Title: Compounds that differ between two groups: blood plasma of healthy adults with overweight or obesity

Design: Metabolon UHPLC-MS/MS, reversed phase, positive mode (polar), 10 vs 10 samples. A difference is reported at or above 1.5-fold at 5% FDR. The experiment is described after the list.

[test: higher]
  Xanthurenic acid	6.2-fold, 10/10 agree
  Hexanoylglutamine	4.4-fold, 10/10 agree
  CAR 4:0;OH	4.1-fold, 10/10 agree
  N-Acetyl-1-methylhistidine (tentative)	2.8-fold, 8/10 agree
  1-Methyl-5-imidazoleacetic acid	2.3-fold, 10/10 agree
  Indole-3-carboxaldehyde	2.2-fold, 10/10 agree
  N4-Acetylcytidine	2.1-fold, 10/10 agree
  Picolinoylglycine	2-fold, 10/10 agree

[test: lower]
  gamma-Glutamylglutamic acid	6.9-fold, 10/10 agree
  2-Aminoheptanoic acid	3.1-fold, 10/10 agree
  gamma-Glutamylthreonine	3-fold, 10/10 agree
  gamma-Glutamyl-2-aminobutyric acid	2.9-fold, 10/10 agree
  3-Amino-2-piperidone	2.9-fold, 10/10 agree
  N-Acetylarginine	2.8-fold, 10/10 agree
  N-Methylhydroxyproline	2.8-fold, 10/10 agree
  gamma-Glutamylglycine	2.7-fold, 10/10 agree
  gamma-Glutamyllysine	2.6-fold, 10/10 agree
  S-Methylcysteine sulfoxide	2.5-fold, 10/10 agree
  Pipecolic acid	2.5-fold, 10/10 agree
  gamma-Glutamylcitrulline (tentative)	2.5-fold, 10/10 agree
  Proline	2.4-fold, 10/10 agree
  3-Methoxytyrosine	2.3-fold, 9/10 agree
  Threonine	2.3-fold, 10/10 agree
  gamma-Glutamyltyrosine	2.2-fold, 10/10 agree
  Ornithine	2.1-fold, 10/10 agree
  gamma-Glutamylmethionine	1.9-fold, 9/10 agree
  gamma-Glutamylhistidine	1.9-fold, 8/10 agree
  gamma-Glutamylglutamine	1.9-fold, 10/10 agree
  N-Methylproline	1.9-fold, 9/10 agree
  1-Pyrroline-5-carboxylic acid	1.8-fold, 9/10 agree
  gamma-Glutamylisoleucine (tentative)	1.7-fold, 10/10 agree
  Hydroxytrimethyllysine (tentative)	1.7-fold, 10/10 agree
  gamma-Glutamylvaline	1.7-fold, 10/10 agree
  gamma-Glutamyl-epsilon-lysine	1.6-fold, 10/10 agree
  Arginine	1.6-fold, 10/10 agree

The two groups: high-dose glucagon infusion 71 h vs before infusion. Healthy inpatient adults with overweight or obesity received glucagon intravenously at 25 ng/kg/min for 72 hours. Fasting plasma at 71 hours is compared with fasting plasma taken just before the infusion. Sustained glucagon increases hepatic amino acid uptake and urea production as well as fatty acid oxidation and ketogenesis.

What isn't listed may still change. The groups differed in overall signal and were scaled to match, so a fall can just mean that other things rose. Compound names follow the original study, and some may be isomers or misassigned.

Proline, threonine, ornithine, arginine and numerous gamma-glutamyl dipeptides drop, consistent with accelerated hepatic amino acid disposal. Hydroxybutyrylcarnitine (CAR 4:0;OH), linked to ketone body metabolism, and xanthurenic acid from the tryptophan–kynurenine pathway rise several-fold.